Protein content of naive human CD4+ T cells from blood (rows 1–161 of 1941)

CD4+ T cells were isolated from human blood and profiled before any activation, as the naive starting point of a time course of activation and helper or regulatory T cell polarization. The whole-cell proteome was measured by isobaric-tag mass spectrometry.

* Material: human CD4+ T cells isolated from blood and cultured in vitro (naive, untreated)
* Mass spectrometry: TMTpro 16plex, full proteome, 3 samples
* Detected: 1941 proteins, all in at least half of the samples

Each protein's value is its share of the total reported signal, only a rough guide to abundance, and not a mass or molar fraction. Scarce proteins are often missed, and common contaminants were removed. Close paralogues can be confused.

{"gene": "H3-3A", "protein_name": "Histone H3.3", "share (ppm)": 45000, "found_in": "3/3"}
{"gene": "H3C1", "protein_name": "Histone H3.1", "share (ppm)": 44000, "found_in": "3/3"}
{"gene": "ACTG1", "protein_name": "Actin, cytoplasmic 2", "share (ppm)": 14000, "found_in": "3/3"}
{"gene": "MYH9", "protein_name": "Myosin-9", "share (ppm)": 13000, "found_in": "3/3"}
{"gene": "VIM", "protein_name": "Vimentin", "share (ppm)": 9600, "found_in": "3/3"}
{"gene": "MSN", "protein_name": "Moesin", "share (ppm)": 8400, "found_in": "3/3"}
{"gene": "H4C1", "protein_name": "Histone H4", "share (ppm)": 7000, "found_in": "3/3"}
{"gene": "H2BC26", "protein_name": "Histone H2B type 3-B", "share (ppm)": 7000, "found_in": "3/3"}
{"gene": "H1-3", "protein_name": "Histone H1.3", "share (ppm)": 6200, "found_in": "3/3"}
{"gene": "FLNA", "protein_name": "Filamin-A", "share (ppm)": 5800, "found_in": "3/3"}
{"gene": "CORO1A", "protein_name": "Coronin-1A", "share (ppm)": 5400, "found_in": "3/3"}
{"gene": "H2BC4", "protein_name": "Histone H2B type 1-C/E/F/G/I", "share (ppm)": 5200, "found_in": "2/3"}
{"gene": "LMNB1", "protein_name": "Lamin-B1", "share (ppm)": 5200, "found_in": "3/3"}
{"gene": "PGK1", "protein_name": "Phosphoglycerate kinase 1", "share (ppm)": 4800, "found_in": "3/3"}
{"gene": "CAP1", "protein_name": "Adenylyl cyclase-associated protein 1", "share (ppm)": 4700, "found_in": "3/3"}
{"gene": "HNRNPU", "protein_name": "Heterogeneous nuclear ribonucleoprotein U", "share (ppm)": 4600, "found_in": "3/3"}
{"gene": "PKM", "protein_name": "Pyruvate kinase PKM", "share (ppm)": 4300, "found_in": "3/3"}
{"gene": "PLEC", "protein_name": "Plectin", "share (ppm)": 4200, "found_in": "3/3"}
{"gene": "HNRNPM", "protein_name": "Heterogeneous nuclear ribonucleoprotein M", "share (ppm)": 4000, "found_in": "3/3"}
{"gene": "H2AC11", "protein_name": "Histone H2A type 1", "share (ppm)": 3900, "found_in": "3/3"}
{"gene": "ATP5F1A", "protein_name": "ATP synthase F(1) complex subunit alpha, mitochondrial", "share (ppm)": 3800, "found_in": "3/3"}
{"gene": "NCL", "protein_name": "Nucleolin", "share (ppm)": 3800, "found_in": "3/3"}
{"gene": "GAPDH", "protein_name": "Glyceraldehyde-3-phosphate dehydrogenase", "share (ppm)": 3700, "found_in": "3/3"}
{"gene": "ANXA6", "protein_name": "Annexin A6", "share (ppm)": 3700, "found_in": "3/3"}
{"gene": "YWHAZ", "protein_name": "14-3-3 protein zeta/delta", "share (ppm)": 3600, "found_in": "3/3"}
{"gene": "H1-4", "protein_name": "Histone H1.4", "share (ppm)": 3500, "found_in": "3/3"}
{"gene": "TLN1", "protein_name": "Talin-1", "share (ppm)": 3500, "found_in": "3/3"}
{"gene": "EEF2", "protein_name": "Elongation factor 2", "share (ppm)": 3500, "found_in": "3/3"}
{"gene": "LMNB2", "protein_name": "Lamin-B2", "share (ppm)": 3400, "found_in": "3/3"}
{"gene": "H2AX", "protein_name": "Histone H2AX", "share (ppm)": 3300, "found_in": "3/3"}
{"gene": "HSPD1", "protein_name": "60 kDa heat shock protein, mitochondrial", "share (ppm)": 3300, "found_in": "3/3"}
{"gene": "H1-2", "protein_name": "Histone H1.2", "share (ppm)": 3300, "found_in": "3/3"}
{"gene": "ARHGDIB", "protein_name": "Rho GDP-dissociation inhibitor 2", "share (ppm)": 3300, "found_in": "3/3"}
{"gene": "PFN1", "protein_name": "Profilin-1", "share (ppm)": 3300, "found_in": "3/3"}
{"gene": "EZR", "protein_name": "Ezrin", "share (ppm)": 3300, "found_in": "3/3"}
{"gene": "ENO1", "protein_name": "Alpha-enolase", "share (ppm)": 3200, "found_in": "3/3"}
{"gene": "H2AC21", "protein_name": "Histone H2A type 2-B", "share (ppm)": 3200, "found_in": "3/3"}
{"gene": "XRCC6", "protein_name": "X-ray repair cross-complementing protein 6", "share (ppm)": 3200, "found_in": "3/3"}
{"gene": "H2AZ1", "protein_name": "Histone H2A.Z", "share (ppm)": 3100, "found_in": "3/3"}
{"gene": "HSPA8", "protein_name": "Heat shock cognate 71 kDa protein", "share (ppm)": 3100, "found_in": "3/3"}
{"gene": "RPL11", "protein_name": "Large ribosomal subunit protein uL5", "share (ppm)": 3000, "found_in": "3/3"}
{"gene": "PPIA", "protein_name": "Peptidyl-prolyl cis-trans isomerase A", "share (ppm)": 2900, "found_in": "3/3"}
{"gene": "XRCC5", "protein_name": "X-ray repair cross-complementing protein 5", "share (ppm)": 2800, "found_in": "3/3"}
{"gene": "RBMX", "protein_name": "RNA-binding motif protein, X chromosome", "share (ppm)": 2700, "found_in": "3/3"}
{"gene": "PTPN6", "protein_name": "Tyrosine-protein phosphatase non-receptor type 6", "share (ppm)": 2700, "found_in": "3/3"}
{"gene": "LCP1", "protein_name": "Plastin-2", "share (ppm)": 2700, "found_in": "3/3"}
{"gene": "YWHAB", "protein_name": "14-3-3 protein beta/alpha", "share (ppm)": 2600, "found_in": "3/3"}
{"gene": "HMGB1", "protein_name": "High mobility group protein B1", "share (ppm)": 2600, "found_in": "3/3"}
{"gene": "HNRNPA2B1", "protein_name": "Heterogeneous nuclear ribonucleoproteins A2/B1", "share (ppm)": 2600, "found_in": "3/3"}
{"gene": "ALDOA", "protein_name": "Fructose-bisphosphate aldolase A", "share (ppm)": 2600, "found_in": "3/3"}
{"gene": "VCP", "protein_name": "Transitional endoplasmic reticulum ATPase", "share (ppm)": 2500, "found_in": "3/3"}
{"gene": "CFL1", "protein_name": "Cofilin-1", "share (ppm)": 2500, "found_in": "3/3"}
{"gene": "WDR1", "protein_name": "WD repeat-containing protein 1", "share (ppm)": 2500, "found_in": "3/3"}
{"gene": "SNRPGP15", "protein_name": "Putative small nuclear ribonucleoprotein G-like protein 15", "share (ppm)": 2500, "found_in": "3/3"}
{"gene": "RPS5", "protein_name": "Small ribosomal subunit protein uS7", "share (ppm)": 2400, "found_in": "3/3"}
{"gene": "STIP1", "protein_name": "Stress-induced-phosphoprotein 1", "share (ppm)": 2400, "found_in": "3/3"}
{"gene": "MDH2", "protein_name": "Malate dehydrogenase, mitochondrial", "share (ppm)": 2400, "found_in": "3/3"}
{"gene": "RPL3", "protein_name": "Large ribosomal subunit protein uL3", "share (ppm)": 2400, "found_in": "3/3"}
{"gene": "HSPA9", "protein_name": "Stress-70 protein, mitochondrial", "share (ppm)": 2400, "found_in": "3/3"}
{"gene": "LDHB", "protein_name": "L-lactate dehydrogenase B chain", "share (ppm)": 2400, "found_in": "3/3"}
{"gene": "RPS3", "protein_name": "Small ribosomal subunit protein uS3", "share (ppm)": 2400, "found_in": "3/3"}
{"gene": "ANXA1", "protein_name": "Annexin A1", "share (ppm)": 2300, "found_in": "3/3"}
{"gene": "EIF3A", "protein_name": "Eukaryotic translation initiation factor 3 subunit A", "share (ppm)": 2300, "found_in": "3/3"}
{"gene": "ANXA2", "protein_name": "Annexin A2", "share (ppm)": 2300, "found_in": "3/3"}
{"gene": "SPTBN1", "protein_name": "Spectrin beta chain, non-erythrocytic 1", "share (ppm)": 2300, "found_in": "3/3"}
{"gene": "TKT", "protein_name": "Transketolase", "share (ppm)": 2300, "found_in": "3/3"}
{"gene": "HSPA5", "protein_name": "Endoplasmic reticulum chaperone BiP", "share (ppm)": 2300, "found_in": "3/3"}
{"gene": "HSP90AB1", "protein_name": "Heat shock protein HSP 90-beta", "share (ppm)": 2300, "found_in": "3/3"}
{"gene": "HSP90AA1", "protein_name": "Heat shock protein HSP 90-alpha", "share (ppm)": 2300, "found_in": "3/3"}
{"gene": "EEF1A1", "protein_name": "Elongation factor 1-alpha 1", "share (ppm)": 2200, "found_in": "3/3"}
{"gene": "HNRNPK", "protein_name": "Heterogeneous nuclear ribonucleoprotein K", "share (ppm)": 2200, "found_in": "3/3"}
{"gene": "H1-1", "protein_name": "Histone H1.1", "share (ppm)": 2200, "found_in": "3/3"}
{"gene": "DDX5", "protein_name": "Probable ATP-dependent RNA helicase DDX5", "share (ppm)": 2200, "found_in": "3/3"}
{"gene": "HSPA1A", "protein_name": "Heat shock 70 kDa protein 1A", "share (ppm)": 2200, "found_in": "3/3"}
{"gene": "PRKDC", "protein_name": "DNA-dependent protein kinase catalytic subunit", "share (ppm)": 2100, "found_in": "3/3"}
{"gene": "RDX", "protein_name": "Radixin", "share (ppm)": 2100, "found_in": "3/3"}
{"gene": "SFPQ", "protein_name": "Splicing factor, proline- and glutamine-rich", "share (ppm)": 2100, "found_in": "3/3"}
{"gene": "HNRNPC", "protein_name": "Heterogeneous nuclear ribonucleoproteins C1/C2", "share (ppm)": 2100, "found_in": "3/3"}
{"gene": "TALDO1", "protein_name": "Transaldolase", "share (ppm)": 2100, "found_in": "3/3"}
{"gene": "DHX9", "protein_name": "ATP-dependent RNA helicase A", "share (ppm)": 2100, "found_in": "3/3"}
{"gene": "PABPC1", "protein_name": "Polyadenylate-binding protein 1", "share (ppm)": 2000, "found_in": "3/3"}
{"gene": "NPM1", "protein_name": "Nucleophosmin", "share (ppm)": 2000, "found_in": "3/3"}
{"gene": "RAC2", "protein_name": "Ras-related C3 botulinum toxin substrate 2", "share (ppm)": 2000, "found_in": "3/3"}
{"gene": "RPS9", "protein_name": "Small ribosomal subunit protein uS4", "share (ppm)": 2000, "found_in": "3/3"}
{"gene": "MDH1", "protein_name": "Malate dehydrogenase, cytoplasmic", "share (ppm)": 1900, "found_in": "3/3"}
{"gene": "RPS3A", "protein_name": "Small ribosomal subunit protein eS1", "share (ppm)": 1900, "found_in": "3/3"}
{"gene": "SPTAN1", "protein_name": "Spectrin alpha chain, non-erythrocytic 1", "share (ppm)": 1900, "found_in": "3/3"}
{"gene": "PRDX2", "protein_name": "Peroxiredoxin-2", "share (ppm)": 1900, "found_in": "3/3"}
{"gene": "RAC1", "protein_name": "Ras-related C3 botulinum toxin substrate 1", "share (ppm)": 1900, "found_in": "3/3"}
{"gene": "PTPRC", "protein_name": "Receptor-type tyrosine-protein phosphatase C", "share (ppm)": 1900, "found_in": "3/3"}
{"gene": "HK1", "protein_name": "Hexokinase-1", "share (ppm)": 1900, "found_in": "3/3"}
{"gene": "UBA1", "protein_name": "Ubiquitin-like modifier-activating enzyme 1", "share (ppm)": 1800, "found_in": "3/3"}
{"gene": "FASN", "protein_name": "Fatty acid synthase", "share (ppm)": 1800, "found_in": "3/3"}
{"gene": "EIF5B", "protein_name": "Eukaryotic translation initiation factor 5B", "share (ppm)": 1800, "found_in": "3/3"}
{"gene": "DDX17", "protein_name": "Probable ATP-dependent RNA helicase DDX17", "share (ppm)": 1800, "found_in": "3/3"}
{"gene": "H1-5", "protein_name": "Histone H1.5", "share (ppm)": 1800, "found_in": "3/3"}
{"gene": "NONO", "protein_name": "Non-POU domain-containing octamer-binding protein", "share (ppm)": 1700, "found_in": "3/3"}
{"gene": "HNRNPR", "protein_name": "Heterogeneous nuclear ribonucleoprotein R", "share (ppm)": 1700, "found_in": "3/3"}
{"gene": "IFI16", "protein_name": "Gamma-interferon-inducible protein 16", "share (ppm)": 1700, "found_in": "3/3"}
{"gene": "CCT4", "protein_name": "T-complex protein 1 subunit delta", "share (ppm)": 1700, "found_in": "3/3"}
{"gene": "AHNAK", "protein_name": "Neuroblast differentiation-associated protein AHNAK", "share (ppm)": 1700, "found_in": "3/3"}
{"gene": "TPI1", "protein_name": "Triosephosphate isomerase", "share (ppm)": 1700, "found_in": "3/3"}
{"gene": "MACROH2A1", "protein_name": "Core histone macro-H2A.1", "share (ppm)": 1600, "found_in": "3/3"}
{"gene": "GPI", "protein_name": "Glucose-6-phosphate isomerase", "share (ppm)": 1600, "found_in": "3/3"}
{"gene": "RPL5", "protein_name": "Large ribosomal subunit protein uL18", "share (ppm)": 1600, "found_in": "3/3"}
{"gene": "ACTN1", "protein_name": "Alpha-actinin-1", "share (ppm)": 1600, "found_in": "3/3"}
{"gene": "LMNA", "protein_name": "Prelamin-A/C", "share (ppm)": 1600, "found_in": "3/3"}
{"gene": "CLTC", "protein_name": "Clathrin heavy chain 1", "share (ppm)": 1600, "found_in": "3/3"}
{"gene": "CCT5", "protein_name": "T-complex protein 1 subunit epsilon", "share (ppm)": 1600, "found_in": "3/3"}
{"gene": "PHB2", "protein_name": "Prohibitin-2", "share (ppm)": 1600, "found_in": "3/3"}
{"gene": "H2AC4", "protein_name": "Histone H2A type 1-B/E", "share (ppm)": 1600, "found_in": "2/3"}
{"gene": "PRDX1", "protein_name": "Peroxiredoxin-1", "share (ppm)": 1600, "found_in": "3/3"}
{"gene": "YWHAQ", "protein_name": "14-3-3 protein theta", "share (ppm)": 1600, "found_in": "3/3"}
{"gene": "H1-10", "protein_name": "Histone H1.10", "share (ppm)": 1600, "found_in": "3/3"}
{"gene": "PDIA3", "protein_name": "Protein disulfide-isomerase A3", "share (ppm)": 1500, "found_in": "3/3"}
{"gene": "YWHAG", "protein_name": "14-3-3 protein gamma", "share (ppm)": 1500, "found_in": "3/3"}
{"gene": "HMGB2", "protein_name": "High mobility group protein B2", "share (ppm)": 1500, "found_in": "3/3"}
{"gene": "CCT2", "protein_name": "T-complex protein 1 subunit beta", "share (ppm)": 1500, "found_in": "3/3"}
{"gene": "ARPC2", "protein_name": "Actin-related protein 2/3 complex subunit 2", "share (ppm)": 1500, "found_in": "3/3"}
{"gene": "CCT7", "protein_name": "T-complex protein 1 subunit eta", "share (ppm)": 1500, "found_in": "3/3"}
{"gene": "ARPC1B", "protein_name": "Actin-related protein 2/3 complex subunit 1B", "share (ppm)": 1500, "found_in": "3/3"}
{"gene": "CCT6A", "protein_name": "T-complex protein 1 subunit zeta", "share (ppm)": 1500, "found_in": "3/3"}
{"gene": "HMGN2", "protein_name": "Non-histone chromosomal protein HMG-17", "share (ppm)": 1500, "found_in": "3/3"}
{"gene": "TUBB4B", "protein_name": "Tubulin beta-4B chain", "share (ppm)": 1500, "found_in": "3/3"}
{"gene": "HSP90B1", "protein_name": "Endoplasmin", "share (ppm)": 1500, "found_in": "3/3"}
{"gene": "DDX3X", "protein_name": "ATP-dependent RNA helicase DDX3X", "share (ppm)": 1400, "found_in": "3/3"}
{"gene": "CCT3", "protein_name": "T-complex protein 1 subunit gamma", "share (ppm)": 1400, "found_in": "3/3"}
{"gene": "RPL4", "protein_name": "Large ribosomal subunit protein uL4", "share (ppm)": 1400, "found_in": "3/3"}
{"gene": "TUBB", "protein_name": "Tubulin beta chain", "share (ppm)": 1400, "found_in": "3/3"}
{"gene": "TCP1", "protein_name": "T-complex protein 1 subunit alpha", "share (ppm)": 1400, "found_in": "3/3"}
{"gene": "RPS27A", "protein_name": "Ubiquitin-ribosomal protein eS31 fusion protein", "share (ppm)": 1400, "found_in": "3/3"}
{"gene": "HNRNPL", "protein_name": "Heterogeneous nuclear ribonucleoprotein L", "share (ppm)": 1400, "found_in": "3/3"}
{"gene": "SAMHD1", "protein_name": "Deoxynucleoside triphosphate triphosphohydrolase SAMHD1", "share (ppm)": 1400, "found_in": "3/3"}
{"gene": "HNRNPA1", "protein_name": "Heterogeneous nuclear ribonucleoprotein A1", "share (ppm)": 1400, "found_in": "3/3"}
{"gene": "CCT8", "protein_name": "T-complex protein 1 subunit theta", "share (ppm)": 1400, "found_in": "3/3"}
{"gene": "ILF3", "protein_name": "Interleukin enhancer-binding factor 3", "share (ppm)": 1400, "found_in": "3/3"}
{"gene": "HCLS1", "protein_name": "Hematopoietic lineage cell-specific protein", "share (ppm)": 1400, "found_in": "3/3"}
{"gene": "SYNCRIP", "protein_name": "Heterogeneous nuclear ribonucleoprotein Q", "share (ppm)": 1300, "found_in": "3/3"}
{"gene": "RPN1", "protein_name": "Dolichyl-diphosphooligosaccharide--protein glycosyltransferase subunit 1", "share (ppm)": 1300, "found_in": "3/3"}
{"gene": "RPS2", "protein_name": "Small ribosomal subunit protein uS5", "share (ppm)": 1300, "found_in": "3/3"}
{"gene": "ATP1A1", "protein_name": "Sodium/potassium-transporting ATPase subunit alpha-1", "share (ppm)": 1300, "found_in": "3/3"}
{"gene": "IQGAP1", "protein_name": "Ras GTPase-activating-like protein IQGAP1", "share (ppm)": 1300, "found_in": "3/3"}
{"gene": "HNRNPA3", "protein_name": "Heterogeneous nuclear ribonucleoprotein A3", "share (ppm)": 1300, "found_in": "3/3"}
{"gene": "PABPC4", "protein_name": "Polyadenylate-binding protein 4", "share (ppm)": 1300, "found_in": "3/3"}
{"gene": "FUBP1", "protein_name": "Far upstream element-binding protein 1", "share (ppm)": 1300, "found_in": "3/3"}
{"gene": "ACTR3", "protein_name": "Actin-related protein 3", "share (ppm)": 1300, "found_in": "3/3"}
{"gene": "RPS16", "protein_name": "Small ribosomal subunit protein uS9", "share (ppm)": 1300, "found_in": "3/3"}
{"gene": "MYL6", "protein_name": "Myosin light polypeptide 6", "share (ppm)": 1300, "found_in": "3/3"}
{"gene": "GANAB", "protein_name": "Neutral alpha-glucosidase AB", "share (ppm)": 1300, "found_in": "3/3"}
{"gene": "GOT2", "protein_name": "Aspartate aminotransferase, mitochondrial", "share (ppm)": 1300, "found_in": "3/3"}
{"gene": "PARP1", "protein_name": "Poly [ADP-ribose] polymerase 1", "share (ppm)": 1300, "found_in": "3/3"}
{"gene": "EIF3L", "protein_name": "Eukaryotic translation initiation factor 3 subunit L", "share (ppm)": 1300, "found_in": "3/3"}
{"gene": "RPS4X", "protein_name": "Small ribosomal subunit protein eS4, X isoform", "share (ppm)": 1200, "found_in": "3/3"}
{"gene": "GIMAP4", "protein_name": "GTPase IMAP family member 4", "share (ppm)": 1200, "found_in": "3/3"}
{"gene": "SRSF2", "protein_name": "Serine/arginine-rich splicing factor 2", "share (ppm)": 1200, "found_in": "3/3"}
{"gene": "SFXN1", "protein_name": "Sideroflexin-1", "share (ppm)": 1200, "found_in": "3/3"}
{"gene": "SEPTIN7", "protein_name": "Septin-7", "share (ppm)": 1200, "found_in": "3/3"}
{"gene": "YWHAE", "protein_name": "14-3-3 protein epsilon", "share (ppm)": 1200, "found_in": "3/3"}
{"gene": "RBMXL1", "protein_name": "RNA binding motif protein, X-linked-like-1", "share (ppm)": 1200, "found_in": "2/3"}
{"gene": "SND1", "protein_name": "Staphylococcal nuclease domain-containing protein 1", "share (ppm)": 1200, "found_in": "3/3"}
{"gene": "SHMT2", "protein_name": "Serine hydroxymethyltransferase, mitochondrial", "share (ppm)": 1200, "found_in": "3/3"}

Histones H3, H4, H2B and linker histone H1 variants sit at the top, in line with the large nucleus and scant cytoplasm of resting lymphocytes. Leukocyte cytoskeletal and signalling proteins such as coronin-1A, plastin-2 (LCP1), Rho GDP-dissociation inhibitor 2 and the phosphatase SHP-1 (PTPN6) rank near the top alongside glycolytic enzymes.